NHLRC3 (NHL repeat-containing protein 3) in Homo sapiens

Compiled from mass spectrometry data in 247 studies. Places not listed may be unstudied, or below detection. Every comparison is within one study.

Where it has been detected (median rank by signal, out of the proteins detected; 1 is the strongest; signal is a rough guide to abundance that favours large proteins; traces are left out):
feces — #190 of 610 (1 study)
urine — #410 of 1100 (11 studies, middle half 330 to 680)
choroid plexus organoids — #1400 of 6300 (1 study)
cardiac fibroblasts — #1200 of 3900 (1 study)
sweat — #630 of 920 (2 studies, 620 to 650)
microglia — #1800 of 7200 (1 study)
skin mast cells — #1200 of 2900 (1 study)
retinal pigment epithelium — #1900 of 7100 (1 study)
exocrine pancreas parenchyma — #1900 of 5900 (1 study)
neutrophils — #1800 of 5000 (1 study)
iPSC-derived microglia — #1800 of 4800 (4 studies, 1100 to 3800)
vertebra bone marrow — #2100 of 5400 (1 study)
bronchoalveolar lavage fluid — #1300 of 2000 (1 study)
esophagus — #1300 of 1900 (1 study)
adipose tissue mast cells — #1700 of 3000 (1 study)
pelvis bone marrow — #2300 of 5500 (1 study)
articular chondrocytes — #2600 of 7200 (1 study)
HL-60 cells — #1900 of 3800 (1 study)
monocyte-derived macrophages — #2400 of 5700 (6 studies, 2200 to 3200)
MOLM-13 cells — #2100 of 3800 (1 study)
iPSC-derived endothelial cells — #2800 of 6700 (1 study)
sputum — #1700 of 2600 (1 study)
cerebral organoids — #2800 of 6800 (3 studies, 1300 to 4100)
iPSC-derived macrophages — #2300 of 4500 (4 studies, 1900 to 2800)
pancreatic stroma — #2500 of 5300 (1 study)
BT-20 cells — #2700 of 6000 (2 studies, 1900 to 3400)
AMO-1 cells — #2500 of 5300 (1 study)
blood neutrophils — #2200 of 4000 (5 studies, 1700 to 2700)
CD8+ T cell clones — #1900 of 2800 (1 study)
Huh7 cells (Homo sapiens with MERS coronavirus) — #3000 of 6900 (1 study)
hepatocyte spheroids — #2000 of 3100 (1 study)
kidney tubules — #2600 of 5000 (1 study)
Caco-2 cells (Homo sapiens with Severe acute respiratory syndrome coronavirus 2) — #3200 of 7400 (1 study)
kidney — #2500 of 4200 (2 studies, 780 to 4100)
nasal epithelium ALI culture (Homo sapiens with Severe acute respiratory syndrome coronavirus 2) — #2500 of 4300 (1 study)
THP-1 macrophages — #3000 of 6300 (2 studies, 1900 to 4200)
Huh7 cells (Homo sapiens with SARS coronavirus) — #3100 of 6500 (1 study)
nasal epithelium ALI culture — #2500 of 4300 (1 study)
colon organoids — #3200 of 6800 (1 study)
pancreatic duct-like organoids — #2500 of 4200 (1 study)
liver metastasis — #3300 of 7000 (1 study)
colorectal tumor — #3500 of 8000 (2 studies, 2800 to 4200)
intestinal organoid monolayers (Homo sapiens with microbial community) — #3200 of 6300 (1 study)
NCI-H929 cells — #3700 of 8500 (1 study)
induced hepatocytes — #3100 of 5900 (1 study)
fibroblasts (Homo sapiens with Human betaherpesvirus 5) — #3400 of 6900 (1 study)
metastatic pancreatic ductal adenocarcinoma tumor — #3500 of 7000 (1 study)
hepatocytes — #3000 of 5100 (3 studies, 2900 to 3100)
Huh7 cells (Homo sapiens with Severe acute respiratory syndrome coronavirus 2) — #3700 of 7600 (1 study)
dermal fibroblasts — #3200 of 5700 (3 studies, 1800 to 3800)
liver — #3100 of 5000 (12 studies, middle half 3000 to 3300)
limbal epithelial stem cells — #2800 of 4100 (1 study)
primary hepatocytes — #3200 of 5400 (2 studies, 2900 to 3500)
2-cell embryo — #3500 of 6100 (1 study)
Calu-3 cells (Homo sapiens with Severe acute respiratory syndrome coronavirus 2) — #3800 of 7500 (2 studies, 2900 to 4800)
cultured adipocytes — #3500 of 6000 (1 study)
Calu-3 cells — #3900 of 7400 (2 studies, 3200 to 4700)
MM.1S cells — #3600 of 6200 (2 studies, 3200 to 4000)
colon mucosa — #3200 of 4900 (1 study)
Caco-2 cells — #3800 of 7100 (2 studies, 3300 to 4400)
skin tumor — #3700 of 6500 (1 study)
synovial membrane — #3800 of 7000 (1 study)
colorectal cancer organoids — #3600 of 6200 (1 study)
iPSC-derived cardiomyocytes — #4300 of 8800 (2 studies, 3700 to 4900)
THP-1 cells — #3600 of 6000 (3 studies, 2600 to 4200)
prostate cancer organoids — #3900 of 7100 (1 study)
THP-1 macrophages (Homo sapiens with Vaccinia virus) — #3900 of 7200 (1 study)
iPSC-derived midbrain dopaminergic neurons — #3800 of 6800 (2 studies, 3600 to 4100)
HFFF-TERT fibroblasts (Homo sapiens with human cytomegalovirus) — #4000 of 7300 (1 study)
jejunal enterocytes — #3700 of 6200 (1 study)
testis — #3600 of 5700 (1 study)
AML cells — #3700 of 6000 (1 study)
HFFF2 cells (Homo sapiens with Human betaherpesvirus 5) — #3900 of 6800 (1 study)
iPSC-derived astrocytes — #4000 of 6800 (4 studies, 2800 to 4800)
vertebra — #3600 of 5700 (1 study)
DLD-1 cells — #4000 of 6700 (2 studies, 2300 to 5700)
Huh7 cells — #4300 of 7900 (6 studies, 2800 to 6000)
colon goblet cells — #4000 of 6800 (1 study)
HMy2.C1R cells — #4300 of 7700 (1 study)
T cells — #3600 of 5300 (2 studies, 3500 to 3700)
SW480 cells — #4500 of 8500 (3 studies, 3800 to 5300)
N/TERT-1 keratinocytes — #4100 of 6900 (1 study)
adrenal gland — #4100 of 6900 (2 studies, 3500 to 4700)
GAMG cells — #4000 of 6600 (1 study)
placenta barrier model — #4200 of 7000 (1 study)
U2OS cells — #4300 of 7400 (3 studies, 4100 to 4800)
HepG2 cells — #4500 of 7800 (11 studies, middle half 3400 to 5300)
SU.86.86 cells — #4500 of 7900 (1 study)
fibroblasts (Homo sapiens with human cytomegalovirus) — #4100 of 6600 (1 study)
pericytes (Homo sapiens with Severe acute respiratory syndrome coronavirus 2) — #4100 of 6500 (1 study)
valve interstitial cells — #4400 of 7600 (1 study)
pericytes — #4100 of 6500 (1 study)
thoracic aorta — #4200 of 6800 (1 study)
LNCaP cells — #4100 of 6400 (2 studies, 3700 to 4500)
melanoma cells — #4400 of 7400 (1 study)
pericytes (Homo sapiens with Human immunodeficiency virus 1 with Severe acute respiratory syndrome coronavirus 2) — #4100 of 6500 (1 study)
leukemic stem/progenitor cells — #4500 of 7800 (1 study)
IMR-90 cells — #4500 of 7500 (1 study)
U-87 MG cells — #4600 of 7900 (2 studies, 4100 to 5100)
breast — #4400 of 7300 (1 study)
fibroblasts — #4300 of 6800 (1 study)
CD8+ CAR-T cells — #4200 of 6400 (1 study)
kidney cortex — #4100 of 6200 (1 study)
pancreatic islets — #4300 of 6900 (1 study)
blastocyst — #4000 of 5800 (1 study)
HUVEC — #4500 of 7300 (2 studies, 3300 to 5700)
K562 cells — #4000 of 5800 (2 studies, 2700 to 5300)
HFFF-TERT fibroblasts (Homo sapiens with Human betaherpesvirus 5) — #4700 of 7800 (1 study)
WM239A cells — #4500 of 7200 (1 study)
pancreatic tumor — #4800 of 8200 (2 studies, 4500 to 5100)
ARPE-19 cells — #4900 of 8300 (1 study)
T-REx-293 cells — #5100 of 8900 (1 study)
jejunal mucosa — #4400 of 6400 (1 study)
LS1034 cells — #4800 of 7900 (1 study)
patient-derived tumoroids — #4400 of 6600 (1 study)
MCF7 cells — #5000 of 8600 (3 studies, 4500 to 6100)
HEK293 cells — #4800 of 7700 (4 studies, 3600 to 7200)
MDA-MB-231 cells — #5300 of 9500 (2 studies, 4800 to 5900)
293T cells (Homo sapiens with Severe acute respiratory syndrome coronavirus 2) — #4800 of 7600 (1 study)
cardiac organoids — #4500 of 6600 (1 study)
A549 cells (Homo sapiens with Influenza A virus) — #5200 of 8800 (2 studies, 4400 to 5900)
T-ALL cells — #4800 of 7500 (1 study)
exocrine pancreas — #4600 of 6700 (1 study)
breast tumor — #4600 of 6700 (1 study)
293T cells — #4900 of 7600 (1 study)
cardiac endothelial cells — #5100 of 8400 (1 study)
JJN-3 cells — #5200 of 8400 (1 study)
ovarian tumor — #5300 of 8900 (1 study)
pancreatic neuroendocrine neoplasm — #4700 of 7000 (1 study)
skin organoid epidermis — #4800 of 7100 (1 study)
iPSC-derived retinal pigment epithelium — #4900 of 7600 (1 study)
TT cells — #5100 of 8100 (1 study)
SNU-C5 cells (Homo sapiens with Escherichia coli) — #5500 of 9100 (1 study)
SNU-C5 cells — #5200 of 8000 (1 study)
endothelial colony forming cells — #5300 of 8300 (1 study)
head and neck squamous cell carcinoma tumor — #5600 of 9200 (1 study)
iPSC-derived neural cells — #5300 of 8300 (1 study)
A549 cells — #5600 of 9400 (2 studies, 5100 to 6200)
liver endothelial cells — #5400 of 8400 (1 study)
MCF7 and T47D cells — #5100 of 7400 (1 study)
mobilized peripheral blood CD34+ cells — #5400 of 8300 (1 study)
MV4-11 cells — #5400 of 8400 (2 studies, 4400 to 6400)
kidney tubular epithelial cells — #5800 of 9200 (1 study)
lentoid bodies — #5600 of 8700 (1 study)
mammary xenograft tumor (Homo sapiens with Mus musculus) — #5400 of 8100 (1 study)
blood outgrowth endothelial cells — #5500 of 8300 (1 study)
medulloblastoma — #5500 of 8200 (1 study)
lung — #6000 of 9800 (2 studies, 5200 to 6900)
HT-29 cells — #5900 of 9400 (2 studies, 5700 to 6200)
medulloblastoma tumor — #5600 of 8300 (1 study)
kidney endothelial cells — #5700 of 8500 (1 study)
SK-MEL-28 cells — #6400 of 11000 (1 study)
lung endothelial cells — #5700 of 8500 (1 study)
lymphoma cell lines — #6000 of 9100 (1 study)
NCI-H660 cells — #6200 of 9500 (1 study)
aortic endothelial cells — #5900 of 8600 (1 study)
LS180 cells — #6700 of 11000 (1 study)

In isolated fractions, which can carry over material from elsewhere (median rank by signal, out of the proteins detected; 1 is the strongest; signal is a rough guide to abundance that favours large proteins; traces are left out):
A549 cells, late endosomes (Homo sapiens with Influenza A virus) — #530 of 7200 (1 study)
HEK293T cells, lysosomes — #570 of 2700 (1 study)
K562 cells, lysosomes — #1000 of 3700 (1 study)
SW480 cells, culture medium — #1200 of 5100 (1 study)
LS1034 cells, culture medium — #1600 of 5700 (1 study)

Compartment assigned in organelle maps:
lysosome (UniProt gives secreted) — U2OS cells, Flp-In 293 cells, HEK293 cells, SGBS adipocytes, SGBS preadipocytes, A549 cells
nucleus (UniProt gives secreted) — NCI-H1568 cells, NCI-H2009 cells

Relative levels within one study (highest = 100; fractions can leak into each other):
HCC1419 cells 100, BT-20 cells 98, HCC38 cells 65, MCF7 cells 65, down to MDA-MB-157 cells 43
SUM185PE cells 100, HCC2157 cells 72, HCC1599 cells 55, MDA-MB-453 cells 50, down to MDA-MB-468 cells 31
G-361 cells 100, SK-MEL-3 cells 51, SK-MEL-1 cells 46, SH-4 cells 30, down to A375 cells 20
TALL-104 cells 100, Kasumi-10 cells 87, COG-LL-355h cells 86, TMD5 cells 79, down to 697 cells 31

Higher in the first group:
gefitinib (48 h) vs untreated, both with control siRNA [human A431 epidermoid carcinoma cells]: 1.3x (n=3)
adrenocortical tumour vs normal adrenal tissue [adrenal gland tissue from children]: 1.5x (n=32)
osteogenic induction for 14 days vs growth medium (day 0), mock control cells [human ASC/TERT1 adipose-derived mesenchymal stem cells carrying an empty vector]: 1.9x (n=3)
osteogenic induction for 14 days vs growth medium (day 0), control shRNA cells [human ASC/TERT1 adipose-derived mesenchymal stem cells carrying a control shRNA vector]: 2.4x (n=3)
EBV infection (4 days) vs uninfected [primary B cells isolated from human peripheral blood and cultured]: 2.8x (n=3)
EBV infection (7 days) vs uninfected [primary B cells isolated from human peripheral blood and cultured]: 3.3x (n=3)
EBV infection (14 days) vs uninfected [primary B cells isolated from human peripheral blood and cultured]: 3.8x (n=3)
EBV infection (28 days) vs uninfected [primary B cells isolated from human peripheral blood and cultured]: 5.1x (n=3)
p62 knockdown vs control shRNA [cultured human cancer cells carrying mutant p53 R273H]: 1.6x (n=2)
Torin plus ATR inhibitor vs Torin alone [cultured human cells (FamC set)]: 1.5x (n=4)
conversion into adipocyte-like cells vs non-converted fibroblasts [normal human dermal fibroblasts cultured in vitro]: 5x (n=6)
ATP5F1B knockout vs wild type [human HEK293 cells]: 2.2x (n=3)
hypoxia (1% O2, 1 week) vs normoxia (21% O2) [human HEK293 wild-type cells]: 1.6x (n=3)
chronic heat stress 39 °C for 1 day vs 37 °C, wild type [human HEK293T cells]: 1.6x (n=3)
chronic heat stress 39 °C for 4 days vs 37 °C, Hsp90β knockout [human HEK293T cells]: 2x (n=3)
14 days on 2D polystyrene vs day 0 [CD34-positive hematopoietic stem cells from mobilized peripheral blood of healthy donors, expanded in vitro]: 2x (n=4)
14 days on 3D PDMS scaffolds vs day 0 [CD34-positive hematopoietic stem cells from mobilized peripheral blood of healthy donors, expanded in vitro]: 2.2x (n=4)
HCMV infection (72 h) vs mock, in wild-type cells [human HFF-1 foreskin fibroblasts]: 1.5x (n=4)
HCMV infection (72 h) vs mock, in ZAP knockout cells [human HFF-1 foreskin fibroblasts]: 1.6x (n=4)
replicative senescent vs proliferative, both ATP-supplemented [NP-40-soluble fraction of human IMR90 lung fibroblasts]: 1.5x (n=4)
DMAG-17 (3 days) vs untreated [proliferative early-passage human IMR90 lung fibroblasts]: 1.9x (n=3)
serum starvation (0.01% FBS, 1 day) vs complete medium [proliferative early-passage human IMR90 lung fibroblasts]: 1.5x (n=3)
hydrogen peroxide (2 h, lysed 24 h later) vs untreated [proliferative early-passage human IMR90 lung fibroblasts]: 1.8x (n=3)
replicative senescent vs proliferative cells [human IMR90 lung fibroblasts]: 1.6x (n=4)
induced hepatocytes vs iPSCs, both control [induced hepatocytes differentiated from human iPSCs in culture vs human induced pluripotent stem cells]: 2.7x (n=5)
day 17 of differentiation vs day 0 [human induced pluripotent stem cells differentiated into keratinocytes in culture]: 2.5x (n=5)
day 9 of differentiation vs day 0 iPSCs [human Ff-I01 iPSCs differentiated into hepatocyte-like cells in 2D culture]: 1.5x (n=3)
day 11 of differentiation vs day 0 iPSCs [human Ff-I01 iPSCs differentiated into hepatocyte-like cells in 2D culture]: 2.7x (n=3)
day 13 of differentiation vs day 0 iPSCs [human Ff-I01 iPSCs differentiated into hepatocyte-like cells in 2D culture]: 3.4x (n=3)
day 17 of differentiation vs day 0 iPSCs [human Ff-I01 iPSCs differentiated into hepatocyte-like cells in 2D culture]: 12x (n=2)
day 21 of differentiation vs day 0 iPSCs [human Ff-I01 iPSCs differentiated into hepatocyte-like cells in 2D culture]: 13x (n=3)
apical-out suspension culture vs Matrigel culture, both in differentiation medium for 6 days [human jejunal enteroids derived from adult stem cells]: 2.8x (n=4)
tamoxifen-resistant (TAMR) cells with 4-hydroxytamoxifen vs parental cells in normal medium [human MCF7 breast cancer cells]: quantified only in TAMR (n=3)
palbociclib (7 days) vs DMSO, in serum-containing medium [human MDA-MB-231 breast cancer cells]: 2.2x (n=2)
palbociclib (7 days) vs DMSO, serum-free medium for the last 24 h [human MDA-MB-231 breast cancer cells]: 2x (n=3)
formalin-fixed paraffin-embedded vs fresh frozen preservation [WHO grade I meningioma tumour tissue from patients]: 2x (n=8)
doxycycline-induced CDS2 knockout vs DMSO vehicle [human OMM2.5 uveal melanoma cells expressing Cas9 with a doxycycline-inducible CDS2 sgRNA]: 1.8x (n=3)
RMC-7977 (168 h) vs DMSO [human PANC-1 pancreatic cancer cells]: 2.1x (n=3)
pancreatoblastoma vs normal [formalin-fixed paraffin-embedded pancreas tissue from people]: 2x (n=9)
JWJ-01-306 (5 days) vs DMSO [human pancreatic ductal adenocarcinoma cells]: 2x (n=3)
500 nM brequinar (7 days) vs DMSO [human PaTu-8902 pancreatic cancer cells]: 1.4x (n=3)
differentiation for 10 days vs undifferentiated, wild type [human SH-SY5Y neuroblastoma cells]: quantified only in WT differentiated 10 (n=3)
CDS2 knockout vs control sgRNA [human SK-MEL-2 melanoma cells]: 1.5x (n=4)
PMA-differentiated M0 macrophages vs undifferentiated THP-1 monocytes [PMA-differentiated human THP-1 macrophages vs human THP-1 cells]: 4.1x (n=3)
temozolomide for 6 days vs untreated [human U251 glioblastoma cells under continuous temozolomide treatment]: 2.5x (n=5)
temozolomide for 13 days vs untreated [human U251 glioblastoma cells under continuous temozolomide treatment]: 1.8x (n=5)
CPSF6 knockdown vs non-silencing control, both at 32 °C [human U-2 OS osteosarcoma cells]: 1.9x (n=4)
aging vs control [human WI-38 fibroblast cells]: 2x

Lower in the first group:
SARS-CoV-2 infection vs mock, both vehicle-treated [primary normal human bronchial epithelial cells (NHBE) grown in culture]: quantified only in mock vehicle (n=6)
3D culture vs 2D culture [human C3A hepatocellular carcinoma cells]: 2.1x (n=3)
alpha variant SARS-CoV-2 (7 days) vs not infected [human Calu-3 lung adenocarcinoma cells]: 1.4x (n=3)
3D bioreactor vs 2D plate culture, exomeres [conditioned medium of human DiFi colorectal cancer cells]: 7.5x (n=3)
LYSET knockout vs wild type [lysosomes purified from human HEK293T cells]: 2.6x (n=3)
Torin2 (24 h) vs DMSO [human HMC3 microglial cells]: 1.6x (n=3)
Inflachromene (5 days) vs untreated [proliferative early-passage human IMR90 lung fibroblasts]: 1.7x (n=3)
iPSC 201B7 vs parental dermal fibroblasts [human induced pluripotent stem cells 201B7 vs human dermal fibroblasts HDF1388 in culture]: 1.7x (n=3)
passage 0 vs day 17 of differentiation [human induced pluripotent stem cells differentiated into keratinocytes in culture]: 2.5x (n=5)
ATP6V1E1 knockdown vs non-targeting control [lysosomes isolated by Lyso-IP from human K562 CRISPRi cells (total lysosomal extract)]: 1.9x (n=3)
day 34 vs day 22 of differentiation [kidney organoids differentiated from human induced pluripotent stem cells]: 2.5x (n=3)
stimulation (anti-CD3/CD28, IL-12, IL-18, 18 h) vs IL-2 only [IL-2 expanded human MAIT cells isolated from blood and cultured]: 1.5x (n=4)
48 h after enzymatic dissociation vs undissociated monolayer [human induced pluripotent stem cell-derived retinal pigment epithelium monolayers]: 1.7x (n=3)
CKD stage 5 vs healthy controls [urine of adult people]: 4.1x (n=6)
CKD stage 5 vs CKD stage 1 [urine of adult people]: 6.9x (n=9)
pulmonary tuberculosis vs lung cancer [urine of adult people]: 2.5x (n=15)

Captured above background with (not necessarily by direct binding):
nanoparticle set B enrichment vs no nanoparticles [human cerebrospinal fluid peptides in the flow-through of mixed-mode anion exchange glycopeptide enrichment]: quantified only in Nanoparticle B (n=2)
TMEM192-3xHA vs TMEM192-2xFLAG IP, in parental cells [lysosome immunoprecipitations from human 293T cells expressing tagged TMEM192]: quantified only in PAR HA LysoIP (n=4)
TMEM192-3xHA vs TMEM192-2xFLAG IP, in TECPR2 mutant cells [lysosome immunoprecipitations from human 293T cells expressing tagged TMEM192]: quantified only in MUT HA LysoIP (n=4)
EMC1-myc (Bpa variants) pull-down vs empty vector control [anti-myc pull-downs from human HEK293T cells]: quantified only in EMC1-myc Bpa (n=4)
3D spheres enriched for cancer stem cells vs adherent 2D culture [primary high-grade serous ovarian cancer cells derived from patient ascites and cultured ex vivo]: 4x (n=10)

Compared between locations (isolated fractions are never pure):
late vs early endosomes, infected without amphotericin B [Homo sapiens A549 cells]: 9.7x higher (n=3)
exomeres vs extracellular vesicle pellet, 2D culture [conditioned medium of human DiFi colorectal cancer cells]: 5.2x higher (n=3)
supermeres vs extracellular vesicle pellet, 2D culture [conditioned medium of human DiFi colorectal cancer cells]: 10x higher (n=3)
nuclear vs cytoplasmic fraction, mock-infected [Homo sapiens foreskin fibroblasts]: 9.6x higher (n=3)